ARG2 Arginase-2, mitochondrial in Homo sapiens (entries 1 to 165 of 331)

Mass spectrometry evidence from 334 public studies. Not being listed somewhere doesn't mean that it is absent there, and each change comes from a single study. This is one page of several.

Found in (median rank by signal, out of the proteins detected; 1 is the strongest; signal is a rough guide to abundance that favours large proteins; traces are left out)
• blastocyst — rank 25 of 5800 (1 study)
• 2-cell embryo — rank 27 of 6100 (1 study)
• germinal vesicle oocytes — rank 29 of 6000 (1 study)
• oocytes — rank 59 of 1900 (1 study)
• NCI-H660 cells — rank 680 of 9500 (1 study)
• OV231 cells — rank 720 of 7200 (1 study)
• LNCaP cells — rank 760 of 5000 (8 studies, middle half 140 to 980)
• pluripotent stem cells — rank 820 of 5600 (1 study)
• COR-L24 cells — rank 1000 of 8500 (1 study)
• prostate tumor xenograft — rank 520 of 1500 (1 study)
• iPSC-derived dopaminergic neurons — rank 1400 of 8800 (1 study)
• prostate — rank 820 of 2500 (3 studies, 340 to 2200)
• SW480 cells — rank 1500 of 6900 (7 studies, 720 to 4600)
• paraganglioma — rank 1100 of 3500 (1 study)
• 1411H cells — rank 850 of 2100 (1 study)
• TT cells — rank 1800 of 8100 (1 study)
• A673 cells — rank 1600 of 6300 (1 study)
• kidney — rank 1200 of 3600 (4 studies, 1100 to 1300)
• iPSC-derived cortical neurons — rank 1500 of 4600 (1 study)
• urothelial tumoroids — rank 1400 of 3800 (1 study)
• embryoid bodies — rank 1900 of 7200 (1 study)
• hESC-derived organoids — rank 1900 of 7200 (1 study)
• stem cell-derived cerebral organoids — rank 1800 of 5600 (1 study)
• PeTa cells — rank 1500 of 3700 (1 study)
• OV81.2 cells — rank 2000 of 7200 (1 study)
• induced pluripotent stem cells — rank 2100 of 7700 (15 studies, middle half 1500 to 2400)
• iPSC-derived neurons — rank 2000 of 6800 (6 studies, 1600 to 3300)
• BLM cells — rank 2200 of 7700 (1 study)
• D283 Med cells — rank 2400 of 9600 (1 study)
• MKL-1 cells (Homo sapiens with Merkel cell polyomavirus) — rank 1600 of 3900 (1 study)
• RMG-1 cells — rank 1300 of 2500 (1 study)
• prostate tumor orthograft (Homo sapiens with Mus musculus) — rank 1400 of 3000 (1 study)
• HepG2 cells — rank 2200 of 6700 (17 studies, middle half 1800 to 3500)
• hippocampal graft (Homo sapiens with Mus musculus) — rank 2400 of 7600 (1 study)
• urothelial tumor cells — rank 1700 of 3700 (1 study)
• prostate cancer cells — rank 2000 of 5500 (2 studies, 150 to 3900)
• HFFF-TERT fibroblasts (Homo sapiens with Human betaherpesvirus 5) — rank 2400 of 7800 (1 study)
• VL-17A cells — rank 2100 of 6100 (1 study)
• cerebral organoids — rank 2200 of 6100 (5 studies, 1900 to 4700)
• MEG-01 cells — rank 2400 of 7300 (2 studies, 380 to 4400)
• cortical neurons — rank 1300 of 2200 (1 study)
• SQ20B cells — rank 1600 of 3200 (1 study)
• embryonic stem cells — rank 2400 of 7100 (6 studies, 1300 to 3500)
• WaGa cells (Homo sapiens with Merkel cell polyomavirus) — rank 1900 of 4200 (1 study)
• Huh7 cells (Homo sapiens with SARS coronavirus) — rank 2400 of 6500 (1 study)
• HepAD38 cells — rank 2000 of 4400 (1 study)
• T-REx-293 cells — rank 2800 of 8900 (1 study)
• neurons — rank 2200 of 5800 (1 study)
• Huh7 cells (Homo sapiens with Severe acute respiratory syndrome coronavirus 2) — rank 2600 of 7600 (1 study)
• MO3.13 cells — rank 1300 of 2000 (3 studies, 860 to 1800)
• thyroid — rank 1400 of 2200 (1 study)
• DLD-1 cells — rank 2900 of 8900 (3 studies, 2500 to 6500)
• iPSC-derived cardiac cells — rank 2500 of 6800 (1 study)
• Flp-In T-REx 293 cells — rank 2800 of 8300 (1 study)
• KM12SM cells — rank 2500 of 6700 (1 study)
• pancreatic islets — rank 2600 of 6900 (1 study)
• LS174T cells — rank 2400 of 6000 (1 study)
• stem cell-derived islets — rank 2200 of 4700 (1 study)
• jejunal enterocytes — rank 2500 of 6200 (1 study)
• intestinal organoid monolayers (Homo sapiens with microbial community) — rank 2600 of 6300 (1 study)
• NCI-H1975 cells — rank 2900 of 7900 (1 study)
• SCC-25 cells — rank 1900 of 3300 (1 study)
• 143B cells — rank 2200 of 4500 (1 study)
• choroid plexus organoids — rank 2700 of 6300 (1 study)
• fibroblasts — rank 3000 of 7600 (1 study)
• telencephalic organoids — rank 2600 of 5900 (1 study)
• HEK293 Flp-In cells — rank 3200 of 8400 (1 study)
• H460 cells — rank 2800 of 6500 (1 study)
• HEK293T cells — rank 2600 of 5700 (28 studies, middle half 2000 to 3600)
• Huh7 cells — rank 3000 of 7600 (7 studies, 1200 to 3800)
• HFFF2 cells (Homo sapiens with Human betaherpesvirus 5) — rank 2900 of 6800 (1 study)
• 293T cells (Homo sapiens with Severe acute respiratory syndrome coronavirus 2) — rank 3100 of 7600 (1 study)
• 293T cells — rank 3100 of 7600 (1 study)
• cortical organoids — rank 2600 of 5500 (2 studies, 2200 to 3000)
• skin-derived mast cells — rank 2300 of 4100 (1 study)
• induced neurons — rank 3200 of 7600 (3 studies, 1500 to 4600)
• iPSC-derived midbrain dopaminergic neurons — rank 3000 of 6800 (2 studies, 2800 to 3200)
• Patu-T cells — rank 1900 of 2800 (1 study)
• Caco-2 cells — rank 2700 of 5500 (2 studies, 2600 to 2800)
• CD4+ T cells — rank 3200 of 7700 (1 study)
• K562 cells — rank 3100 of 7100 (8 studies, middle half 2300 to 3900)
• pancreatic stellate cells — rank 2400 of 4200 (1 study)
• double-positive cells — rank 2800 of 5800 (1 study)
• Huh7 cells (Homo sapiens with MERS coronavirus) — rank 3200 of 6900 (1 study)
• U2OS cells — rank 3100 of 6600 (11 studies, middle half 2800 to 3500)
• kidney tubules — rank 2800 of 5000 (1 study)
• HEK293 cells — rank 3300 of 7000 (28 studies, middle half 2500 to 4100)
• kidney cortex — rank 2700 of 4600 (2 studies, 1900 to 3500)
• SW620 cells — rank 3300 of 6800 (3 studies, 2600 to 5000)
• PC-3 cells — rank 3100 of 6000 (4 studies, 1800 to 5900)
• neural progenitor cells — rank 3400 of 7300 (3 studies, 3000 to 3600)
• A549-ACE2 cells — rank 2800 of 5100 (1 study)
• fibroblasts (Homo sapiens with human cytomegalovirus) — rank 3300 of 6600 (1 study)
• PNT1A cells — rank 2900 of 5300 (1 study)
• LNCaP AI cells — rank 3300 of 6700 (1 study)
• neural stem cells — rank 3700 of 8400 (2 studies, 2800 to 4700)
• A549-ACE2 cells (Homo sapiens with Severe acute respiratory syndrome coronavirus 2) — rank 2900 of 5200 (1 study)
• SaOS-2 cells — rank 3400 of 7000 (1 study)
• midbrain organoids — rank 2700 of 4400 (2 studies, 1600 to 3900)
• stem cell-derived cardiomyocyte aggregates — rank 2600 of 4000 (1 study)
• pancreatic duct-like organoids — rank 3000 of 5200 (2 studies, 2300 to 3700)
• HT-1080 cells — rank 3800 of 8200 (1 study)
• trophoblast stem cells — rank 3000 of 5200 (2 studies, 2800 to 3300)
• H9 embryonic stem cells — rank 2800 of 4600 (1 study)
• Huh7 xenograft tumor (Homo sapiens with Mus musculus) — rank 2800 of 4400 (1 study)
• foreskin fibroblasts — rank 4100 of 9000 (1 study)
• iPSC-derived cardiomyocyte differentiation culture — rank 2800 of 4400 (1 study)
• Flp-In 293 cells — rank 3800 of 7700 (1 study)
• N/TERT keratinocytes — rank 3000 of 4700 (1 study)
• iPSC-derived microglia — rank 3200 of 5000 (2 studies, 1900 to 4400)
• RKO cells — rank 3800 of 7300 (2 studies, 3500 to 4100)
• SK-MEL-147 cells — rank 4000 of 8000 (1 study)
• GP2d cells — rank 3500 of 6200 (1 study)
• SUM159PT cells — rank 3900 of 7200 (1 study)
• MFM223 and MDA-MB-231 cells — rank 3800 of 6900 (1 study)
• induced hepatocytes — rank 3500 of 5900 (1 study)
• iPSC-derived cardiomyocytes — rank 3700 of 6200 (5 studies, 940 to 4800)
• MDA-MB-231 cells — rank 3800 of 6700 (4 studies, 1800 to 6100)
• kidney tubulointerstitium — rank 3900 of 6800 (1 study)
• Ewing sarcoma cells — rank 4000 of 7300 (1 study)
• MDA-MB-468 cells — rank 4400 of 8800 (2 studies, 3500 to 5300)
• MIA PaCa-2 cells — rank 3800 of 6500 (2 studies, 3800 to 3900)
• HPAC cells — rank 3800 of 6100 (1 study)
• Jurkat cells — rank 4300 of 7800 (2 studies, 4100 to 4500)
• lentoid bodies — rank 4500 of 8700 (1 study)
• iPSC-derived midbrain progenitor cells — rank 4000 of 6700 (1 study)
• CaOV3 cells — rank 3500 of 5000 (1 study)
• WM239A cells — rank 4100 of 7200 (1 study)
• VCaP cells — rank 4200 of 7100 (1 study)
• pancreatic neuroendocrine neoplasm — rank 4200 of 7000 (1 study)
• SK-MEL-2 cells — rank 4200 of 6600 (1 study)
• A375 cells — rank 4300 of 7000 (2 studies, 3000 to 5500)
• SW1463 cells — rank 4800 of 8600 (1 study)
• HAP1 cells — rank 4400 of 7200 (7 studies, 2700 to 5100)
• jejunal mucosa — rank 4200 of 6400 (1 study)
• SH-SY5Y cells — rank 5100 of 9400 (5 studies, 3800 to 5600)
• BT-549 cells — rank 4500 of 7000 (1 study)
• OPM-2 cells — rank 4800 of 8100 (1 study)
• NCI-H2030 cells — rank 4300 of 6200 (1 study)
• LS180 cells — rank 5700 of 11000 (1 study)
• iPSC-derived neural cells — rank 5000 of 8300 (1 study)
• placenta barrier model — rank 4700 of 7200 (1 study)
• LPS141 cells — rank 5000 of 8200 (1 study)
• DAOY cells — rank 4800 of 7000 (1 study)
• OVCAR-3 cells — rank 5400 of 8700 (2 studies, 3900 to 6900)
• lung — rank 5400 of 8800 (1 study)
• LP-1 cells — rank 5300 of 8100 (1 study)
• LM2 cells — rank 5100 of 7400 (1 study)
• HMC3 cells — rank 5400 of 8200 (1 study)
• MAST109 cells — rank 5600 of 8700 (1 study)
• gastric cancer cell lines — rank 5200 of 7500 (1 study)
• RC-K8 cells — rank 5400 of 7800 (1 study)
• HCT116 cells — rank 5600 of 8400 (2 studies, 4200 to 7000)
• prefrontal cortex — rank 5900 of 8500 (1 study)
• 1321N1 cells — rank 7300 of 11000 (1 study)
• SK-MEL-28 cells — rank 7400 of 11000 (1 study)

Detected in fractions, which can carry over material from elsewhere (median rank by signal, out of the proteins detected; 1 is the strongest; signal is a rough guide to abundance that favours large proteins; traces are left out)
• U2OS cells, mitochondrial membranes — rank 530 of 3600 (1 study)
• HEK293 cells, mitochondria — rank 520 of 3400 (3 studies, 290 to 810)
• HEK293F cells, microsomes — rank 580 of 3500 (1 study)
• U2OS cells, mitochondria — rank 470 of 2100 (1 study)
• K562 cells, mitochondria — rank 650 of 3100 (1 study)
• HEK293T cells, mitochondria — rank 640 of 2800 (3 studies, 460 to 710)
• umbilical vein endothelial cells, mitochondria (Homo sapiens with Acinetobacter baumannii) — rank 730 of 2600 (1 study)
• iPSC-derived motor neurons, synaptosomes — rank 920 of 3300 (1 study)
• U2OS cells, mitochondria-enriched membranes — rank 990 of 3900 (1 study)